ALG1 Chitobiosyldiphosphodolichol beta-mannosyltransferase, Homo sapiens (entries 1 to 207 of 621)

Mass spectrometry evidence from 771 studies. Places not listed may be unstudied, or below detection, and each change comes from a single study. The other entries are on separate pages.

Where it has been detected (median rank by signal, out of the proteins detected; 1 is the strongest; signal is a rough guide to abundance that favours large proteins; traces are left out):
OV231 cells [rank 630 of 7200 (1 study)]
PEO1 cells [rank 600 of 6300 (1 study)]
NUGC-4 cells [rank 620 of 2300 (1 study)]
bone marrow plasma cells [rank 840 of 3900 (1 study)]
thyroid [rank 680 of 2200 (1 study)]
differentiated neural progenitor cells [rank 1300 of 5900 (1 study)]
IMR-90 cells [rank 1500 of 7500 (1 study)]
OV81.2 cells [rank 1500 of 7200 (1 study)]
cultured cancer cells [rank 1600 of 8300 (1 study)]
BE(2)-C cells [rank 1600 of 7400 (1 study)]
hCMEC/D3 cells [rank 1400 of 5500 (2 studies, 42 to 2700)]
hepatic stellate cells [rank 1500 of 6400 (1 study)]
TT cells [rank 1700 of 8100 (1 study)]
anterior lens capsule [rank 1400 of 5500 (1 study)]
Calu-3 cells [rank 1700 of 7400 (2 studies, 1300 to 2000)]
hESC-derived organoids [rank 1700 of 7200 (1 study)]
293T cells [rank 1700 of 7600 (1 study)]
SF188 cells [rank 1100 of 2800 (1 study)]
293T cells (Homo sapiens with Severe acute respiratory syndrome coronavirus 2) [rank 1800 of 7600 (1 study)]
skin-derived mast cells [rank 1300 of 4100 (1 study)]
valve interstitial cells [rank 1800 of 7600 (1 study)]
MKN45 cells [rank 1000 of 2400 (1 study)]
sperm [rank 1500 of 5000 (5 studies, 1000 to 2500)]
Huh7 cells (Homo sapiens with Severe acute respiratory syndrome coronavirus 2) [rank 1600 of 5900 (2 studies, 1500 to 1800)]
A549 cells (Homo sapiens with Severe acute respiratory syndrome coronavirus 2) [rank 1600 of 5500 (2 studies, 1100 to 2000)]
vertebra bone marrow [rank 1600 of 5400 (1 study)]
MFM223 and MDA-MB-231 cells [rank 1800 of 6900 (1 study)]
LS1034 cells [rank 2000 of 7900 (1 study)]
colorectal cancer organoids [rank 1800 of 6200 (3 studies, 1700 to 3000)]
glioma stem cells [rank 1900 of 7000 (3 studies, 1600 to 2100)]
Huh7 cells (Homo sapiens with MERS coronavirus) [rank 1900 of 6900 (1 study)]
prostate cancer organoids [rank 1900 of 7100 (1 study)]
astrocytes [rank 1700 of 5600 (1 study)]
pancreas [rank 1500 of 4500 (5 studies, 680 to 2000)]
1BR3-hTERT cells [rank 2000 of 7400 (1 study)]
iPSC-derived endothelial cells [rank 1900 of 6700 (1 study)]
UM-UC-3 cells [rank 1300 of 3100 (1 study)]
intestine [rank 1200 of 2600 (1 study)]
patient-derived tumoroids [rank 1900 of 6600 (1 study)]
cervical squamous cell carcinoma cells [rank 1800 of 6300 (1 study)]
A549 cells (Homo sapiens with Human adenovirus C serotype 5) [rank 1700 of 5600 (1 study)]
pericytes [rank 1900 of 6500 (1 study)]
retinal pigment epithelium [rank 2000 of 7100 (1 study)]
HCCLM3 cells [rank 1800 of 5800 (1 study)]
HFE145 cells [rank 1200 of 2400 (1 study)]
HBLAK cells [rank 1200 of 2400 (1 study)]
OMM2.3 cells [rank 1400 of 3300 (1 study)]
HUVEC [rank 2000 of 6500 (5 studies, 1600 to 4400)]
SW1463 cells [rank 2300 of 8600 (1 study)]
pelvis bone marrow [rank 1800 of 5500 (1 study)]
bile duct [rank 1700 of 4600 (1 study)]
intestinal epithelial cell monolayers [rank 1800 of 5500 (1 study)]
prostate cancer cells [rank 2100 of 7100 (3 studies, 880 to 2900)]
cultured adipocytes [rank 1900 of 6000 (1 study)]
proximal tubular epithelial cells [rank 2000 of 6400 (1 study)]
nasal epithelium ALI culture (Homo sapiens with Severe acute respiratory syndrome coronavirus 2) [rank 1600 of 4300 (1 study)]
glioblastoma primary cells [rank 1400 of 3200 (1 study)]
LM3 cells [rank 1800 of 5300 (1 study)]
jejunal enteroids [rank 2100 of 6700 (1 study)]
MDA-MB-231-LM2 cells [rank 1900 of 5600 (1 study)]
nasal epithelium ALI culture [rank 1700 of 4300 (1 study)]
MCF7 and T47D cells [rank 2200 of 7400 (1 study)]
OE33 cells [rank 1700 of 4600 (2 studies, 1600 to 1900)]
Huh7 cells [rank 2200 of 7400 (9 studies, middle half 2200 to 3600)]
CD4+ CAR-T cells [rank 1800 of 5100 (1 study)]
HepAD38 cells [rank 1700 of 4400 (1 study)]
SNU-423 cells [rank 2100 of 6600 (1 study)]
astrocytes (Homo sapiens with Severe acute respiratory syndrome coronavirus 2) [rank 2000 of 5600 (1 study)]
RH36 cells [rank 1700 of 4300 (1 study)]
kidney [rank 1800 of 4500 (3 studies, 1700 to 2500)]
nasal mucosa [rank 1700 of 4000 (1 study)]
SK-MEL-2 cells [rank 2200 of 6600 (1 study)]
pancreatic β-like cell spheroids [rank 1300 of 2400 (1 study)]
iPSC-derived astrocytes [rank 2200 of 6800 (4 studies, 1800 to 3200)]
liver sinusoidal endothelial cells [rank 2200 of 6800 (1 study)]
SK-MEL-28 cells [rank 2300 of 7000 (2 studies, 1600 to 2900)]
prostate tumor orthograft (Homo sapiens with Mus musculus) [rank 1500 of 3000 (1 study)]
HepG2 cells [rank 2100 of 6000 (20 studies, middle half 1600 to 2800)]
germinal vesicle oocytes [rank 2200 of 6000 (1 study)]
RPE1 cells [rank 2000 of 5100 (2 studies, 1500 to 2500)]
placenta barrier model [rank 2300 of 7000 (1 study)]
SW1710 cells [rank 1400 of 2500 (1 study)]
Calu-3 cells (Homo sapiens with Severe acute respiratory syndrome coronavirus 2) [rank 2400 of 7400 (4 studies, 1300 to 4100)]
pericytes (Homo sapiens with Severe acute respiratory syndrome coronavirus 2) [rank 2300 of 6500 (1 study)]
EBC-1 cells [rank 2400 of 7100 (1 study)]
induced pluripotent stem cells [rank 2500 of 7700 (14 studies, middle half 2000 to 3300)]
iPSC-derived neurons [rank 2400 of 7500 (4 studies, 670 to 3600)]
astrocytes (Homo sapiens with Human immunodeficiency virus 1 with Severe acute respiratory syndrome coronavirus 2) [rank 2100 of 5600 (1 study)]
HSMM-C3 cells [rank 1800 of 4100 (1 study)]
organotypic epidermis [rank 2300 of 6700 (1 study)]
HEK293 Flp-In cells [rank 2600 of 8400 (1 study)]
KM12SM cells [rank 2300 of 6700 (1 study)]
pericytes (Homo sapiens with Human immunodeficiency virus 1 with Severe acute respiratory syndrome coronavirus 2) [rank 2300 of 6500 (1 study)]
gastric cancer cell lines [rank 2500 of 7500 (1 study)]
Huh7 cells (Homo sapiens with SARS coronavirus) [rank 2300 of 6500 (1 study)]
exocrine pancreas [rank 2200 of 5800 (2 studies)]
SNU-C5 cells (Homo sapiens with Escherichia coli) [rank 2800 of 9100 (1 study)]
AGS cells [rank 2100 of 5300 (3 studies, 2100 to 4400)]
KM12C cells [rank 2400 of 6800 (1 study)]
HEK293T cells (Homo sapiens with Severe acute respiratory syndrome coronavirus 2) [rank 2100 of 5200 (1 study)]
colon [rank 1900 of 4400 (3 studies, 1400 to 2700)]
HaCaT cells [rank 2800 of 9000 (2 studies, 2200 to 3400)]
SW480 cells [rank 2500 of 7400 (6 studies, 1700 to 4400)]
iPSC-derived astrocytes (Homo sapiens with JC polyomavirus) [rank 2600 of 7600 (1 study)]
BLM cells [rank 2600 of 7700 (1 study)]
induced hepatocytes [rank 2300 of 5900 (1 study)]
CuFi-5 cells [rank 1800 of 3700 (1 study)]
cancer-associated fibroblasts [rank 2400 of 6400 (1 study)]
SU.86.86 cells [rank 2600 of 7900 (1 study)]
PLB-985 cells [rank 2300 of 5900 (1 study)]
gingival fibroblasts (Homo sapiens with Human alphaherpesvirus 1) [rank 2200 of 5200 (1 study)]
LX-2 cells [rank 2600 of 7300 (2 studies, 900 to 4200)]
granulosa cells [rank 2200 of 5200 (2 studies, 2100 to 2200)]
thoracic aorta [rank 2500 of 6800 (1 study)]
H1944 cells [rank 1600 of 2700 (1 study)]
KMS-34 cells [rank 2100 of 4700 (1 study)]
keratinocytes [rank 2000 of 4300 (3 studies, 1800 to 3000)]
SNU-C5 cells [rank 2700 of 8000 (1 study)]
A549 cells (Homo sapiens with Influenza B virus) [rank 2200 of 5300 (1 study)]
colon goblet cells [rank 2500 of 6800 (1 study)]
MD55A3 cells [rank 2700 of 7700 (1 study)]
MCF10A cells [rank 2500 of 6800 (6 studies, 1300 to 3800)]
microglia [rank 2600 of 7200 (1 study)]
pancreatic islets [rank 2300 of 5800 (2 studies, 1900 to 2700)]
liver spheroids [rank 2400 of 5900 (1 study)]
glioblastoma cells [rank 2500 of 6800 (4 studies, 1700 to 4300)]
iris [rank 1600 of 2800 (1 study)]
SW620 cells [rank 2500 of 6800 (3 studies, 2200 to 2800)]
blood outgrowth endothelial cells [rank 2800 of 8300 (1 study)]
enteroids [rank 2500 of 6300 (1 study)]
PSN1 cells [rank 2900 of 8900 (1 study)]
NCI-H1975 cells [rank 2800 of 7900 (1 study)]
A431 cells [rank 2800 of 7900 (3 studies, 2300 to 2800)]
cultured breast cell line [rank 2600 of 6900 (1 study)]
blood platelets [rank 1900 of 3700 (2 studies, 1800 to 2000)]
pancreatic cancer cells [rank 2500 of 6300 (3 studies, 2200 to 4000)]
AsPC-1 cells [rank 2600 of 6700 (1 study)]
BJ fibroblasts [rank 1600 of 2500 (1 study)]
iPSC-derived cardiac cells [rank 2600 of 6800 (1 study)]
U-87 MG cells [rank 2700 of 7400 (3 studies, 860 to 2800)]
iPSC-derived macrophages [rank 2300 of 5300 (3 studies, 2200 to 2800)]
MO3.13 cells [rank 1800 of 3200 (1 study)]
cytotrophoblast progenitor cells [rank 1700 of 2900 (1 study)]
GP2d cells [rank 2500 of 6200 (1 study)]
HFFF-TERT fibroblasts (Homo sapiens with Human betaherpesvirus 5) [rank 2700 of 7000 (2 studies, 2100 to 3200)]
kidney tubular epithelial cells [rank 3100 of 9200 (1 study)]
monocyte-derived macrophages [rank 2400 of 5700 (7 studies, 1300 to 3100)]
bladder cancer cell lines [rank 2200 of 4900 (1 study)]
PC-3 cells [rank 2600 of 6400 (9 studies, middle half 1800 to 3100)]
synovial fibroblasts [rank 2500 of 6000 (1 study)]
SK-BR-3 cells [rank 2100 of 4400 (2 studies, 2000 to 2300)]
metastatic pancreatic ductal adenocarcinoma tumor [rank 2700 of 7000 (1 study)]
N/TERT-1 keratinocytes [rank 2700 of 6900 (1 study)]
HT-1080 cells [rank 2900 of 8200 (3 studies, 2200 to 3300)]
hTERT-BJ-5ta fibroblasts [rank 1600 of 2300 (1 study)]
HL-60 cells [rank 2500 of 5800 (2 studies, 1800 to 3100)]
A375 cells [rank 2500 of 6000 (11 studies, middle half 2300 to 3600)]
colon organoids [rank 2400 of 5400 (2 studies, 2200 to 2500)]
Hep3B2.1-7 cells [rank 2600 of 6600 (1 study)]
LS174T cells [rank 2500 of 6000 (1 study)]
ME-1 cells [rank 2500 of 5800 (1 study)]
liver metastasis [rank 2700 of 7000 (1 study)]
MCF7-TR cells [rank 1800 of 3100 (1 study)]
HMC3 cells [rank 2900 of 8100 (2 studies, 2500 to 3400)]
synovial membrane [rank 2700 of 7000 (1 study)]
OVCAR-3 cells [rank 3100 of 8700 (2 studies, 1100 to 5000)]
RKO cells [rank 2700 of 7000 (5 studies, 1700 to 3400)]
exocrine pancreas parenchyma [rank 2500 of 5900 (1 study)]
mesenchymal stem cells [rank 2300 of 4800 (4 studies, 1500 to 2700)]
2-cell embryo [rank 2600 of 6100 (1 study)]
A549 cells (Homo sapiens with Influenza A virus) [rank 2800 of 7100 (4 studies, 2700 to 3100)]
AML blasts [rank 2500 of 5800 (2 studies, 2500 to 2600)]
Panc-1 cells [rank 2700 of 6600 (5 studies, 2300 to 4000)]
EA.hy926 cells [rank 2900 of 7900 (2 studies, 2400 to 3500)]
U2OS cells [rank 2700 of 6700 (12 studies, middle half 2400 to 4000)]
CD4+ T cells [rank 2900 of 7700 (2 studies, 2000 to 3800)]
SK-MEL-147 cells [rank 3000 of 8000 (1 study)]
A673 cells [rank 2600 of 5900 (2 studies, 1500 to 3600)]
143B cells [rank 2200 of 4500 (1 study)]
brain microvascular endothelial cells [rank 2300 of 4900 (5 studies, 2000 to 2800)]
T47D cells [rank 2600 of 5900 (3 studies, 1700 to 3900)]
BT-20 cells [rank 3000 of 8100 (1 study)]
CD8+ CAR-T cells [rank 2700 of 6400 (1 study)]
renal proximal tubular epithelial cells [rank 2700 of 6400 (1 study)]
mature monocyte-derived dendritic cells (Homo sapiens with human herpesvirus 2) [rank 2100 of 3800 (1 study)]
Tig120 fibroblasts [rank 2000 of 3500 (1 study)]
T cells [rank 2400 of 5100 (3 studies, 2300 to 2700)]
ML-2 cells [rank 2600 of 5800 (1 study)]
T2 cells [rank 2300 of 4700 (1 study)]
CD4+CCR6+ T cells [rank 2400 of 5000 (1 study)]
HPAF-II cells [rank 2400 of 4900 (1 study)]
HFFF-TERT fibroblasts (Homo sapiens with human cytomegalovirus) [rank 2900 of 7300 (1 study)]
limbal epithelial stem cells [rank 2200 of 4100 (1 study)]
pancreatic stellate cells [rank 2200 of 4200 (1 study)]
H441 cells [rank 3000 of 7700 (2 studies, 2100 to 4000)]
skin organoid epidermis [rank 2900 of 7100 (1 study)]
MNT-1 cells [rank 2600 of 5800 (2 studies, 1800 to 3400)]
skeletal muscle myotubes [rank 2000 of 3400 (2 studies, 1800 to 2300)]
colon mucosa [rank 2300 of 4600 (2 studies, 2300 to 2400)]
peripheral blood leukemia cells [rank 2600 of 5600 (3 studies, 2500 to 2700)]
lung tumor [rank 2600 of 5800 (2 studies, 2300 to 3000)]
VL-17A cells [rank 2700 of 6100 (1 study)]
peripheral blood AML blasts [rank 2600 of 5500 (1 study)]
MM.1S cells [rank 2700 of 5900 (7 studies, 1500 to 4900)]
renal proximal tubular epithelial cells (Homo sapiens with BK polyomavirus) [rank 2800 of 6400 (1 study)]
bone marrow mesenchymal stem cells [rank 2600 of 5500 (2 studies, 1800 to 3400)]
MM6 cells [rank 2700 of 5900 (1 study)]